Gallus gallus EEF1A (Elongation factor 1-alpha 1)

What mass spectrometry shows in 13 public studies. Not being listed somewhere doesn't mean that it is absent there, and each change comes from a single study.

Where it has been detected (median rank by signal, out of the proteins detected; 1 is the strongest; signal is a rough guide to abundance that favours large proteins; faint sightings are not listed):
- midbrain [rank 4 of 5800 (1 study)]
- brain [rank 5 of 6300 (1 study)]
- DF-1 cells (Gallus gallus with Infectious bursal disease virus) [rank 6 of 2900 (1 study)]
- DT40 cells [rank 9 of 5100 (2 studies, 7 to 11)]
- DF-1 cells [rank 10 of 2800 (1 study)]
- bursa of Fabricius (Gallus gallus with Reticuloendotheliosis virus) [rank 15 of 5600 (1 study)]
- skeletal muscle [rank 24 of 1000 (1 study)]
- liver [rank 44 of 3300 (2 studies, 19 to 68)]
- upper beak epithelium [rank 35 of 1500 (1 study)]
- egg tooth [rank 38 of 1400 (1 study)]
- egg vitelline membrane [rank 55 of 120 (1 study)]
- blood plasma [rank 230 of 660 (1 study)]

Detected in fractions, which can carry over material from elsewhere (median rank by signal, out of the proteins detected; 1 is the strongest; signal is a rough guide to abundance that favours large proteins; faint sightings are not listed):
- DT40 cells, chromatin [rank 17 of 4200 (1 study)]
- pectoralis major muscle, sarcoplasmic reticulum [rank 190 of 1700 (1 study)]

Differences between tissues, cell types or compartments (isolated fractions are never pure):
- Gallus gallus embryo cells | migrasomes (collagen) vs cell body | 1.4x lower (n=3)
- Gallus gallus embryo cells | migrasomes (trypsin) vs cell body | 1.5x lower (n=2)